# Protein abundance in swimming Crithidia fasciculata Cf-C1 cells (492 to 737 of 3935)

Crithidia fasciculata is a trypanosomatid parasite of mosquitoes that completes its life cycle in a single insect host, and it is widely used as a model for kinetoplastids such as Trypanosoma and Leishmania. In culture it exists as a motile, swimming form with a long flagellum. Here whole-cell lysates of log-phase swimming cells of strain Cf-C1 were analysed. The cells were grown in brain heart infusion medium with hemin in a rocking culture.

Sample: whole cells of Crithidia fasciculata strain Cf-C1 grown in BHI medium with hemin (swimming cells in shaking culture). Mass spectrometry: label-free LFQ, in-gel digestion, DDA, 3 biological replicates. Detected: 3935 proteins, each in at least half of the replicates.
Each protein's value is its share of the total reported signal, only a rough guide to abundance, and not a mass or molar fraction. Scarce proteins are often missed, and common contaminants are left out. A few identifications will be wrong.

| rank | gene | accession | description | amount (%) |
| --- | --- | --- | --- | --- |
| 492 | CFAC1_060016700 | CFAC1_060016700.1-p1 | unspecified product | 0.043 |
| 493 | CFAC1_220032800 | CFAC1_220032800.1-p1 | Alba, putative | 0.043 |
| 494 | CFAC1_280055100 | CFAC1_280055100.1-p1 | hypothetical protein, conserved | 0.043 |
| 495 | CFAC1_010015000 | CFAC1_010015000.1-p1 | N-acyl-L-amino acid amidohydrolase, putative | 0.043 |
| 496 | CFAC1_290025800 | CFAC1_290025800.1-p1 | trifunctional enzyme alpha subunit, mitochondrial precursor-like protein | 0.043 |
| 497 | CFAC1_280057300 | CFAC1_280057300.1-p1 | hypothetical protein, conserved | 0.043 |
| 498 | CFAC1_170025500 | CFAC1_170025500.1-p1 | Domain of unknown function (DUF1935)/Calpain family cysteine protease, putative | 0.043 |
| 499 | CFAC1_210026500 | CFAC1_210026500.1-p1 | peptidyl dipeptidase, putative | 0.042 |
| 500 | CFAC1_200013100 | CFAC1_200013100.1-p1 | mitochondrial DNA polymerase beta | 0.042 |
| 501 | CFAC1_170021300 | CFAC1_170021300.1-p1 | hypothetical protein, conserved | 0.042 |
| 502 | CFAC1_230008100 | CFAC1_230008100.1-p1 | Pleckstrin homology domain, putative | 0.042 |
| 503 | CFAC1_100018600 | CFAC1_100018600.1-p1 | U-box domain protein, putative | 0.042 |
| 504 | CFAC1_150014400 | CFAC1_150014400.1-p1 | oxidoreductase-like protein | 0.042 |
| 505 | CFAC1_220020300 | CFAC1_220020300.1-p1 | cytochrome c oxidase VII, putative | 0.042 |
| 506 | CFAC1_160031200 | CFAC1_160031200.1-p1 | 6-phosphogluconolactonase | 0.042 |
| 507 | CFAC1_260061600 | CFAC1_260061600.1-p1 | ATP synthase, epsilon chain, putative | 0.042 |
| 508 | CFAC1_260024900 | CFAC1_260024900.1-p1 | histidyl-tRNA synthetase, putative | 0.041 |
| 509 | CFAC1_280020300 | CFAC1_280020300.1-p1 | hypothetical protein, conserved | 0.041 |
| 510 | CFAC1_030006500 | CFAC1_030006500.1-p1 | hypothetical protein, conserved | 0.041 |
| 511 | CFAC1_270032900 | CFAC1_270032900.1-p1 | cytochrome c oxidase VIII (COX VIII), putative | 0.041 |
| 512 | CFAC1_140013500 | CFAC1_140013500.1-p1 | vacuolar ATP synthase subunit c, putative | 0.041 |
| 513 | CFAC1_300099900 | CFAC1_300099900.1-p1 | hypothetical protein, conserved | 0.041 |
| 514 | CFAC1_250025100 | CFAC1_250025100.1-p1 | nima-related protein kinase, putative | 0.041 |
| 515 | CFAC1_300015800 | CFAC1_300015800.1-p1 | ribonucleoside-diphosphate reductase large chain, putative | 0.041 |
| 516 | CFAC1_090015100 | CFAC1_090015100.1-p1 | guanosine monophosphate reductase | 0.041 |
| 517 | CFAC1_230031100 | CFAC1_230031100.1-p1 | aminopeptidase, putative | 0.04 |
| 518 | CFAC1_070005200 | CFAC1_070005200.1-p1 | hypothetical protein, conserved | 0.04 |
| 519 | CFAC1_100017100 | CFAC1_100017100.1-p1 | ADP-ribosylation factor-like protein 3A, putative | 0.04 |
| 520 | CFAC1_250029700 | CFAC1_250029700.1-p1 | 60S ribosomal protein L37a | 0.04 |
| 521 | CFAC1_280042300 | CFAC1_280042300.1-p1 | glycine synthase, putative | 0.04 |
| 522 | CFAC1_210012200 | CFAC1_210012200.1-p1 | aspartate aminotransferase, putative | 0.04 |
| 523 | CFAC1_270035900 | CFAC1_270035900.1-p1 | nucleosome assembly protein-like protein | 0.039 |
| 524 | CFAC1_300015000 | CFAC1_300015000.1-p1 | RNA binding protein rbp16, putative | 0.039 |
| 525 | CFAC1_270063300 | CFAC1_270063300.1-p1 | ADP-ribosylation factor, putative | 0.039 |
| 526 | CFAC1_250006900 | CFAC1_250006900.1-p1 | N-acetylglucosamine-6-phosphate deacetylase-like protein | 0.039 |
| 527 | CFAC1_280071000 | CFAC1_280071000.1-p1 | glucose transporter 3 | 0.039 |
| 528 | CFAC1_210035400 | CFAC1_210035400.1-p1 | trypanothione synthetase, putative | 0.038 |
| 529 | CFAC1_060006100 | CFAC1_060006100.1-p1 | 2-aminoethylphosphonate:pyruvateaminotransferas e-like protein | 0.038 |
| 530 | CFAC1_050014400 | CFAC1_050014400.1-p1 | prolyl oligopeptidase, putative | 0.038 |
| 531 | CFAC1_130012000 | CFAC1_130012000.1-p1 | methionyl-tRNA synthetase | 0.038 |
| 532 | CFAC1_300037200 | CFAC1_300037200.1-p1 | eukaryotic translation initiation factor, putative | 0.038 |
| 533 | CFAC1_200022800 | CFAC1_200022800.1-p1 | glutamamyl carboxypeptidase, putative | 0.038 |
| 534 | CFAC1_240048200 | CFAC1_240048200.1-p1 | ribosomal protein S6, putative | 0.038 |
| 535 | CFAC1_030014700 | CFAC1_030014700.1-p1 | spermidine synthase | 0.038 |
| 536 | CFAC1_020009400 | CFAC1_020009400.1-p1 | protein tyrosine phosphatase, putative | 0.038 |
| 537 | CFAC1_050018300 | CFAC1_050018300.1-p1 | elongation factor-1 gamma | 0.038 |
| 538 | CFAC1_200029300 | CFAC1_200029300.1-p1 | rab-GDP dissociation inhibitor, putative | 0.038 |
| 539 | CFAC1_160007100 | CFAC1_160007100.1-p1 | cytochrome b-domain protein, putative | 0.037 |
| 540 | CFAC1_290028800 | CFAC1_290028800.1-p1 | adenylate kinase, putative | 0.037 |
| 541 | CFAC1_180020900 | CFAC1_180020900.1-p1 | glutamine synthetase, putative | 0.037 |
| 542 | CFAC1_190006100 | CFAC1_190006100.1-p1 | nuclear segregation protein, putative | 0.037 |
| 543 | CFAC1_220046200 | CFAC1_220046200.1-p1 | Cytoplasmic dynein 2 heavy chain (DYNC2H1), putative | 0.037 |
| 544 | CFAC1_250024100 | CFAC1_250024100.1-p1 | translation elongation factor 1-beta, putative | 0.037 |
| 545 | CFAC1_210045100 | CFAC1_210045100.1-p1 | hypothetical protein | 0.037 |
| 546 | CFAC1_270013200 | CFAC1_270013200.1-p1 | mevalonate kinase, putative | 0.037 |
| 547 | CFAC1_120012900 | CFAC1_120012900.1-p1 | hypothetical protein, conserved | 0.037 |
| 548 | CFAC1_060012200 | CFAC1_060012200.1-p1 | quinone oxidoreductase, putative | 0.037 |
| 549 | CFAC1_050017800 | CFAC1_050017800.1-p1 | calmodulin, putative | 0.037 |
| 550 | CFAC1_260024100 | CFAC1_260024100.1-p1 | hypothetical protein, conserved | 0.037 |
| 551 | CFAC1_260056900 | CFAC1_260056900.1-p1 | 3-hydroxy-3-methylglutaryl-CoA reductase | 0.036 |
| 552 | CFAC1_250007100 | CFAC1_250007100.1-p1 | L-ribulokinase, putative | 0.036 |
| 553 | CFAC1_270060600 | CFAC1_270060600.1-p1 | Peptidase family M20/M25/M40/Peptidase dimerisation domain containing protein, putative | 0.036 |
| 554 | CFAC1_280049900 | CFAC1_280049900.1-p1 | hypothetical protein, conserved | 0.036 |
| 555 | CFAC1_300100500 | CFAC1_300100500.1-p1 | NIMA-related kinase, putative | 0.036 |
| 556 | CFAC1_250019300 | CFAC1_250019300.1-p1 | ribosomal protein L24, putative | 0.036 |
| 557 | CFAC1_300065300 | CFAC1_300065300.1-p1 | 60S ribosomal protein L32 | 0.036 |
| 558 | CFAC1_240005900 | CFAC1_240005900.1-p1 | coproporphyrinogen III oxidase | 0.036 |
| 559 | CFAC1_150029900 | CFAC1_150029900.1-p1 | succinate dehydrogenase and fumarate reductase iron-sulfur protein, putative | 0.036 |
| 560 | CFAC1_080019500 | CFAC1_080019500.1-p1 | splicing factor ptsr1-like protein | 0.036 |
| 561 | CFAC1_290026700 | CFAC1_290026700.1-p1 | proline oxidase, mitochondrial precursor-like protein | 0.036 |
| 562 | CFAC1_260015300 | CFAC1_260015300.1-p1 | ubiquitin-conjugating enzyme E2, putative | 0.035 |
| 563 | CFAC1_100023400 | CFAC1_100023400.1-p1 | TPR repeat, putative | 0.035 |
| 564 | CFAC1_240033100 | CFAC1_240033100.1-p1 | proteasome activator protein pa26, putative | 0.035 |
| 565 | CFAC1_210011400 | CFAC1_210011400.1-p1 | fumarate hydratase, putative | 0.035 |
| 566 | CFAC1_060015000 | CFAC1_060015000.1-p1 | CRAL/TRIO domain containing protein, putative | 0.035 |
| 567 | CFAC1_210016900 | CFAC1_210016900.1-p1 | malic enzyme, putative | 0.035 |
| 568 | CFAC1_070014030 | CFAC1_070014030.1-p1 | hypothetical protein, conserved | 0.035 |
| 569 | CFAC1_110027400 | CFAC1_110027400.1-p1 | tyrosyl-tRNA synthetase, putative | 0.035 |
| 570 | CFAC1_220037500 | CFAC1_220037500.1-p1 | hypothetical protein, conserved | 0.035 |
| 571 | CFAC1_040006100 | CFAC1_040006100.1-p1 | PLAC8 family, putative | 0.035 |
| 572 | CFAC1_020015900 | CFAC1_020015900.1-p1 | methylthioadenosine phosphorylase, putative | 0.035 |
| 573 | CFAC1_110028100 | CFAC1_110028100.1-p1 | hypothetical protein, conserved | 0.035 |
| 574 | CFAC1_290047700 | CFAC1_290047700.1-p1 | p25-alpha, putative | 0.035 |
| 575 | CFAC1_300100700 | CFAC1_300100700.1-p1 | hypothetical protein, conserved | 0.035 |
| 576 | CFAC1_200030300 | CFAC1_200030300.1-p1 | aminopeptidase, putative | 0.035 |
| 577 | CFAC1_170025900 | CFAC1_170025900.1-p1 | calpain-like cysteine peptidase, putative | 0.034 |
| 578 | CFAC1_130021800 | CFAC1_130021800.1-p1 | ATP synthase, putative | 0.034 |
| 579 | CFAC1_130007900 | CFAC1_130007900.1-p1 | proteasome alpha 7 subunit, putative | 0.034 |
| 580 | CFAC1_070018600 | CFAC1_070018600.1-p1 | eukaryotic release factor 3, putative | 0.034 |
| 581 | CFAC1_050009900 | CFAC1_050009900.1-p1 | conserved protein | 0.034 |
| 582 | CFAC1_060010400 | CFAC1_060010400.1-p1 | 60S acidic ribosomal protein P2, putative | 0.034 |
| 583 | CFAC1_030012800 | CFAC1_030012800.1-p1 | adenylosuccinate lyase, putative | 0.034 |
| 584 | CFAC1_040021800 | CFAC1_040021800.1-p1 | Protein of unknown function (DUF1861), putative | 0.034 |
| 585 | CFAC1_260030300 | CFAC1_260030300.1-p1 | hypothetical protein, conserved | 0.034 |
| 586 | CFAC1_080017600 | CFAC1_080017600.1-p1 | flavoprotein subunit-like protein | 0.034 |
| 587 | CFAC1_010017200 | CFAC1_010017200.1-p1 | hypothetical protein, conserved | 0.034 |
| 588 | CFAC1_270011300 | CFAC1_270011300.1-p1 | calpain-like cysteine peptidase, putative | 0.033 |
| 589 | CFAC1_220046300 | CFAC1_220046300.1-p1 | chaperonin TCP20, putative | 0.033 |
| 590 | CFAC1_190035700 | CFAC1_190035700.1-p1 | hypothetical protein | 0.033 |
| 591 | CFAC1_220039400 | CFAC1_220039400.1-p1 | NADH-cytochrome b5 reductase, putative | 0.033 |
| 592 | CFAC1_200007900 | CFAC1_200007900.1-p1 | inositol phosphosphingolipid phospholipase C-Like | 0.033 |
| 593 | CFAC1_290074600 | CFAC1_290074600.1-p1 | coatomer alpha subunit, putative | 0.033 |
| 594 | CFAC1_280043200 | CFAC1_280043200.1-p1 | eukaryotic translation initiation factor 3 subunit 2, putative | 0.033 |
| 595 | CFAC1_220018500 | CFAC1_220018500.1-p1 | Cytoplasmic dynein 2 heavy chain (DYNC2H1), putative | 0.032 |
| 596 | CFAC1_230017100 | CFAC1_230017100.1-p1 | hypothetical protein, conserved | 0.032 |
| 597 | CFAC1_020022700 | CFAC1_020022700.1-p1 | WGR domain/Poly(ADP-ribose) polymerase, regulatory domain/Poly(ADP-ribose) polymerase catalytic domain containing protei | 0.032 |
| 598 | CFAC1_180019700 | CFAC1_180019700.1-p1 | endo-1,4-beta-xylanase z precursor-like protein | 0.032 |
| 599 | CFAC1_060021900 | CFAC1_060021900.1-p1 | heat shock protein HslVU, ATPase subunit HslU, putative | 0.032 |
| 600 | CFAC1_230038300 | CFAC1_230038300.1-p1 | hypothetical protein, conserved | 0.032 |
| 601 | CFAC1_190015600 | CFAC1_190015600.1-p1 | phenylalanyl-tRNA synthetase alpha chain, putative | 0.032 |
| 602 | CFAC1_050026300 | CFAC1_050026300.1-p1 | cytochrome b5-like protein, putative | 0.032 |
| 603 | CFAC1_220025800 | CFAC1_220025800.1-p1 | 5-3 exonuclease, putative | 0.031 |
| 604 | CFAC1_080020900 | CFAC1_080020900.1-p1 | RNA binding protein-like protein | 0.031 |
| 605 | CFAC1_230018700 | CFAC1_230018700.1-p1 | O-methyltransferase, putative | 0.031 |
| 606 | CFAC1_280006500 | CFAC1_280006500.1-p1 | carboxypeptidase, putative | 0.031 |
| 607 | CFAC1_040022300 | CFAC1_040022300.1-p1 | Protein of unknown function (DUF1861), putative | 0.031 |
| 608 | CFAC1_290068400 | CFAC1_290068400.1-p1 | phosphomannomutase-like protein | 0.031 |
| 609 | CFAC1_260017200 | CFAC1_260017200.1-p1 | hypothetical protein, conserved | 0.031 |
| 610 | CFAC1_170020900 | CFAC1_170020900.1-p1 | proteasome regulatory non-ATP-ase subunit 9, putative | 0.031 |
| 611 | CFAC1_100025700 | CFAC1_100025700.1-p1 | proteasome regulatory non-ATPase subunit, putative | 0.031 |
| 612 | CFAC1_260021700 | CFAC1_260021700.1-p1 | kinesin, putative | 0.031 |
| 613 | CFAC1_170006700 | CFAC1_170006700.1-p1 | hypothetical protein, conserved | 0.031 |
| 614 | CFAC1_260047200 | CFAC1_260047200.1-p1 | sphingosine 1-phosphate lyase | 0.031 |
| 615 | CFAC1_010014300 | CFAC1_010014300.1-p1 | Protein of unknown function (DUF962), putative | 0.031 |
| 616 | CFAC1_230050900 | CFAC1_230050900.1-p1 | proteasome alpha 7 subunit, putative | 0.031 |
| 617 | CFAC1_230007900 | CFAC1_230007900.1-p1 | aminopeptidase P1, putative | 0.03 |
| 618 | CFAC1_060016300 | CFAC1_060016300.1-p1 | ecotin, putative | 0.03 |
| 619 | CFAC1_080011300 | CFAC1_080011300.1-p1 | 3-hydroxyacyl-ACP dehydratase, putative | 0.03 |
| 620 | CFAC1_160024800 | CFAC1_160024800.1-p1 | ribosomal protein L38, putative | 0.03 |
| 621 | CFAC1_240029500 | CFAC1_240029500.1-p1 | enoyl-CoA hydratase/isomerase family protein, conserved | 0.03 |
| 622 | CFAC1_180024100 | CFAC1_180024100.1-p1 | Putative Phosphatase/Protein of unknown function DUF89, putative | 0.03 |
| 623 | CFAC1_170027200 | CFAC1_170027200.1-p1 | small myristoylated protein-1 | 0.03 |
| 624 | CFAC1_300087600 | CFAC1_300087600.1-p1 | hypothetical protein, conserved | 0.03 |
| 625 | CFAC1_230007800 | CFAC1_230007800.1-p1 | tagatose-6-phosphate kinase-like protein | 0.03 |
| 626 | CFAC1_260013700 | CFAC1_260013700.1-p1 | ATP-binding cassette protein subfamily E, member 1, putative | 0.03 |
| 627 | CFAC1_040019800 | CFAC1_040019800.1-p1 | PAB1-binding protein , putative | 0.03 |
| 628 | CFAC1_290012400 | CFAC1_290012400.1-p1 | protein disulfide isomerase, putative | 0.03 |
| 629 | CFAC1_210033600 | CFAC1_210033600.1-p1 | branched-chain amino acid aminotransferase, putative | 0.029 |
| 630 | CFAC1_160025500 | CFAC1_160025500.1-p1 | Alcohol dehydrogenase GroES-like domain/Zinc-binding dehydrogenase, putative | 0.029 |
| 631 | CFAC1_270006500 | CFAC1_270006500.1-p1 | cyclophilin 5, putative | 0.029 |
| 632 | CFAC1_250035300 | CFAC1_250035300.1-p1 | tyrosine/nicotianamine family aminotransferase, putative | 0.029 |
| 633 | CFAC1_190006700 | CFAC1_190006700.1-p1 | N-myristoyl transferase, putative | 0.029 |
| 634 | CFAC1_300035200 | CFAC1_300035200.1-p1 | Rhodanese-like domain/Protein of unknown function (DUF2892), putative | 0.029 |
| 635 | CFAC1_010013500 | CFAC1_010013500.1-p1 | alanine aminotransferase | 0.029 |
| 636 | CFAC1_270023200 | CFAC1_270023200.1-p1 | hypothetical protein | 0.029 |
| 637 | CFAC1_090015200 | CFAC1_090015200.1-p1 | ysine decarboxylase-like protein | 0.029 |
| 638 | CFAC1_210025000 | CFAC1_210025000.1-p1 | FK506-binding protein (FKBP)-type peptidyl-prolyl isomerase, putative | 0.029 |
| 639 | CFAC1_210041400 | CFAC1_210041400.1-p1 | hypothetical protein, conserved | 0.029 |
| 640 | CFAC1_200029700 | CFAC1_200029700.1-p1 | hypothetical protein, conserved | 0.029 |
| 641 | CFAC1_240026300 | CFAC1_240026300.1-p1 | prohibitin, putative | 0.029 |
| 642 | CFAC1_030012600 | CFAC1_030012600.1-p1 | calpain-like cysteine peptidase, putative | 0.028 |
| 643 | CFAC1_300042800 | CFAC1_300042800.1-p1 | coatomer gamma subunit, putative | 0.028 |
| 644 | CFAC1_020010300 | CFAC1_020010300.1-p1 | hypothetical protein | 0.028 |
| 645 | CFAC1_140018800 | CFAC1_140018800.1-p1 | UDP-glucose pyrophosphorylase | 0.028 |
| 646 | CFAC1_150006700 | CFAC1_150006700.1-p1 | hypothetical protein, conserved | 0.028 |
| 647 | CFAC1_130017300 | CFAC1_130017300.1-p1 | 40S ribosomal protein S23, putative | 0.028 |
| 648 | CFAC1_270052600 | CFAC1_270052600.1-p1 | p-nitrophenylphosphatase, putative | 0.028 |
| 649 | CFAC1_220030200 | CFAC1_220030200.1-p1 | carboxypeptidase, putative | 0.028 |
| 650 | CFAC1_250033700 | CFAC1_250033700.1-p1 | developmentally regulated GTP-binding protein 1, putative | 0.028 |
| 651 | CFAC1_090022800 | CFAC1_090022800.1-p1 | zinc-finger protein ZPR1, putative | 0.028 |
| 652 | CFAC1_290014100 | CFAC1_290014100.1-p1 | type II (glutathione peroxidase-like) tryparedoxin peroxidase | 0.028 |
| 653 | CFAC1_260058500 | CFAC1_260058500.1-p1 | Beta-lactamase superfamily domain containing protein, putative | 0.028 |
| 654 | CFAC1_200019300 | CFAC1_200019300.1-p1 | Hsp70 protein/TPR repeat, putative | 0.028 |
| 655 | CFAC1_150022900 | CFAC1_150022900.1-p1 | hypothetical protein | 0.028 |
| 656 | CFAC1_300072200 | CFAC1_300072200.1-p1 | HEAT repeat, putative | 0.027 |
| 657 | CFAC1_290014300 | CFAC1_290014300.1-p1 | type II (glutathione peroxidase-like) tryparedoxin peroxidase | 0.027 |
| 658 | CFAC1_190025700 | CFAC1_190025700.1-p1 | ATP-dependent zinc metallopeptidase, putative | 0.027 |
| 659 | CFAC1_100017800 | CFAC1_100017800.1-p1 | high mobility group protein homolog tdp-1, putative | 0.027 |
| 660 | CFAC1_210027600 | CFAC1_210027600.1-p1 | mitochondrial carrier protein, putative | 0.027 |
| 661 | CFAC1_210006500 | CFAC1_210006500.1-p1 | unspecified product | 0.027 |
| 662 | CFAC1_220027700 | CFAC1_220027700.1-p1 | ATP-binding cassette protein subfamily G, member 3, putative | 0.027 |
| 663 | CFAC1_060006000 | CFAC1_060006000.1-p1 | D-3-phosphoglycerate dehydrogenase-like protein | 0.027 |
| 664 | CFAC1_260058300 | CFAC1_260058300.1-p1 | MORN repeat, putative | 0.027 |
| 665 | CFAC1_250012900 | CFAC1_250012900.1-p1 | Elongation factor G1, mitochondrial, putative | 0.027 |
| 666 | CFAC1_230030700 | CFAC1_230030700.1-p1 | isocitrate dehydrogenase, putative | 0.027 |
| 667 | CFAC1_300099800 | CFAC1_300099800.1-p1 | proteasome alpha 1 subunit, putative | 0.027 |
| 668 | CFAC1_270025500 | CFAC1_270025500.1-p1 | Protein of unknown function (DUF3638)/Protein of unknown function (DUF3645)/Zn-finger in Ran binding protein and others, | 0.027 |
| 669 | CFAC1_020011300 | CFAC1_020011300.1-p1 | hypothetical protein, conserved | 0.027 |
| 670 | CFAC1_110010000 | CFAC1_110010000.1-p1 | threonine synthase, putative | 0.027 |
| 671 | CFAC1_290048200 | CFAC1_290048200.1-p1 | pyroglutamyl-peptidase I (C15 family) | 0.026 |
| 672 | CFAC1_060011800 | CFAC1_060011800.1-p1 | 26S protease regulatory subunit, putative | 0.026 |
| 673 | CFAC1_260008400 | CFAC1_260008400.1-p1 | hexokinase, putative | 0.026 |
| 674 | CFAC1_300105500 | CFAC1_300105500.1-p1 | isopentenyl-diphosphate delta-isomerase (type II), putative | 0.026 |
| 675 | CFAC1_080019800 | CFAC1_080019800.1-p1 | serine/threonine kinase, putative | 0.026 |
| 676 | CFAC1_030016100 | CFAC1_030016100.1-p1 | ubiquitin-conjugating enzyme E2, putative | 0.026 |
| 677 | CFAC1_040019400 | CFAC1_040019400.1-p1 | Eukaryotic translation initiation factor 4 gamma type 5, putative | 0.026 |
| 678 | CFAC1_290026500 | CFAC1_290026500.1-p1 | 40S ribosomal protein S33, putative | 0.026 |
| 679 | CFAC1_250011800 | CFAC1_250011800.1-p1 | hypothetical protein, conserved | 0.026 |
| 680 | CFAC1_170011100 | CFAC1_170011100.1-p1 | nucleosome assembly protein, putative | 0.026 |
| 681 | CFAC1_140006100 | CFAC1_140006100.1-p1 | mevalonate-diphosphate decarboxylase, putative | 0.026 |
| 682 | CFAC1_190008700 | CFAC1_190008700.1-p1 | hypothetical protein, conserved | 0.025 |
| 683 | CFAC1_140008400 | CFAC1_140008400.1-p1 | Activator of Hsp90 ATPase, N-terminal/Activator of Hsp90 ATPase homolog 1-like protein, putative | 0.025 |
| 684 | CFAC1_210006400 | CFAC1_210006400.1-p1 | ankyrin/TPR repeat protein | 0.025 |
| 685 | CFAC1_280037700 | CFAC1_280037700.1-p1 | ribosomal protein L29, putative | 0.025 |
| 686 | CFAC1_280057700 | CFAC1_280057700.1-p1 | hypothetical protein, conserved | 0.025 |
| 687 | CFAC1_130012900 | CFAC1_130012900.1-p1 | hypothetical protein, conserved | 0.025 |
| 688 | CFAC1_120013900 | CFAC1_120013900.1-p1 | carbamoyl-phosphate synthase, putative | 0.025 |
| 689 | CFAC1_110009500 | CFAC1_110009500.1-p1 | proteasome alpha 3 subunit, putative | 0.025 |
| 690 | CFAC1_280007900 | CFAC1_280007900.1-p1 | peptidyl dipeptidase, putative | 0.025 |
| 691 | CFAC1_020007100 | CFAC1_020007100.1-p1 | phosphoprotein phosphatase, putative | 0.025 |
| 692 | CFAC1_250013500 | CFAC1_250013500.1-p1 | Mitochondrial ATP synthase epsilon chain, putative | 0.025 |
| 693 | CFAC1_100007600 | CFAC1_100007600.1-p1 | calmodulin-like protein containing EF hand domain | 0.025 |
| 694 | CFAC1_290071000 | CFAC1_290071000.1-p1 | nucleolar protein family a member-like protein | 0.025 |
| 695 | CFAC1_210029000 | CFAC1_210029000.1-p1 | protein kinase, putative | 0.025 |
| 696 | CFAC1_240026000 | CFAC1_240026000.1-p1 | 2-oxoisovalerate dehydrogenase beta subunit, mitochondrial precursor, putative | 0.025 |
| 697 | CFAC1_100026700 | CFAC1_100026700.1-p1 | transcription factor-like protein | 0.025 |
| 698 | CFAC1_230033400 | CFAC1_230033400.1-p1 | BRO1-like domain/ALIX V-shaped domain binding to HIV, putative | 0.025 |
| 699 | CFAC1_200032300 | CFAC1_200032300.1-p1 | heat shock protein 20, putative | 0.025 |
| 700 | CFAC1_250034300 | CFAC1_250034300.1-p1 | glucokinase | 0.024 |
| 701 | CFAC1_300071100 | CFAC1_300071100.1-p1 | unspecified product | 0.024 |
| 702 | CFAC1_290051800 | CFAC1_290051800.1-p1 | twinfilin, putative | 0.024 |
| 703 | CFAC1_160026100 | CFAC1_160026100.1-p1 | nitrilase, putative | 0.024 |
| 704 | CFAC1_240041300 | CFAC1_240041300.1-p1 | ATP-binding cassette protein subfamily G, member 4, putative | 0.024 |
| 705 | CFAC1_080005900 | CFAC1_080005900.1-p1 | FAD dependent oxidoreductase, putative | 0.024 |
| 706 | CFAC1_050021400 | CFAC1_050021400.1-p1 | mitochondrial RNA binding protein 2 | 0.024 |
| 707 | CFAC1_260061100 | CFAC1_260061100.1-p1 | cytochrome p450-like protein | 0.024 |
| 708 | CFAC1_130026900 | CFAC1_130026900.1-p1 | proteasome alpha 2 subunit, putative | 0.024 |
| 709 | CFAC1_140027700 | CFAC1_140027700.1-p1 | nonspecific nucleoside hydrolase | 0.024 |
| 710 | CFAC1_070012900 | CFAC1_070012900.1-p1 | Ankyrin repeats (3 copies), putative | 0.024 |
| 711 | CFAC1_300073500 | CFAC1_300073500.1-p1 | Fumarylacetoacetate (FAA) hydrolase family, putative | 0.024 |
| 712 | CFAC1_260056500 | CFAC1_260056500.1-p1 | conserved repeat domain containing protein, putative | 0.024 |
| 713 | CFAC1_130028300 | CFAC1_130028300.1-p1 | proteasome subunit alpha type-5, putative | 0.024 |
| 714 | CFAC1_230051700 | CFAC1_230051700.1-p1 | hypothetical protein, conserved | 0.023 |
| 715 | CFAC1_240009500 | CFAC1_240009500.1-p1 | hypothetical protein, conserved | 0.023 |
| 716 | CFAC1_250026200 | CFAC1_250026200.1-p1 | proteasome alpha 1 subunit, putative | 0.023 |
| 717 | CFAC1_300084100 | CFAC1_300084100.1-p1 | hypothetical protein, conserved | 0.023 |
| 718 | CFAC1_190011500 | CFAC1_190011500.1-p1 | profilin, putative | 0.023 |
| 719 | CFAC1_020007900 | CFAC1_020007900.1-p1 | dihydrolipoamide branched chain transacylase, putative | 0.023 |
| 720 | CFAC1_250016500 | CFAC1_250016500.1-p1 | eukaryotic translation initiation factor 6 (eIF-6), putative | 0.023 |
| 721 | CFAC1_280041900 | CFAC1_280041900.1-p1 | MORN repeat, putative | 0.023 |
| 722 | CFAC1_170027400 | CFAC1_170027400.1-p1 | coatomer beta subunit, putative | 0.023 |
| 723 | CFAC1_290011900 | CFAC1_290011900.1-p1 | 10 kDa heat shock protein, putative | 0.023 |
| 724 | CFAC1_080020700 | CFAC1_080020700.1-p1 | nucleolar RNA-binding protein, putative | 0.023 |
| 725 | CFAC1_120020900 | CFAC1_120020900.1-p1 | tyrosyl or methionyl-tRNA synthetase-like protein | 0.023 |
| 726 | CFAC1_280061400 | CFAC1_280061400.1-p1 | FAD dependent oxidoreductase, putative | 0.023 |
| 727 | CFAC1_170009150 | CFAC1_170009150.1-p1 | C-terminal motor kinesin, putative | 0.023 |
| 728 | CFAC1_190034100 | CFAC1_190034100.1-p1 | hypothetical protein, conserved | 0.023 |
| 729 | CFAC1_200011600 | CFAC1_200011600.1-p1 | eukaryotic translation initiation factor 2 beta subunit, putative | 0.023 |
| 730 | CFAC1_210034000 | CFAC1_210034000.1-p1 | D-lactate dehydrogenase-like protein | 0.023 |
| 731 | CFAC1_020021600 | CFAC1_020021600.1-p1 | 3-mercaptopyruvate sulfurtransferase | 0.023 |
| 732 | CFAC1_100025800 | CFAC1_100025800.1-p1 | C2 domain in Dock180 and Zizimin proteins, putative | 0.023 |
| 733 | CFAC1_290040300 | CFAC1_290040300.1-p1 | amastin-like protein | 0.023 |
| 734 | CFAC1_290067900 | CFAC1_290067900.1-p1 | serine palmitoyltransferase-like protein | 0.023 |
| 735 | CFAC1_300033100 | CFAC1_300033100.1-p1 | ribose 5-phosphate isomerase, putative | 0.022 |
| 736 | CFAC1_010015300 | CFAC1_010015300.1-p1 | N-acyl-L-amino acid amidohydrolase, putative | 0.022 |
| 737 | CFAC1_290054900 | CFAC1_290054900.1-p1 | C2 domain containing protein, putative | 0.022 |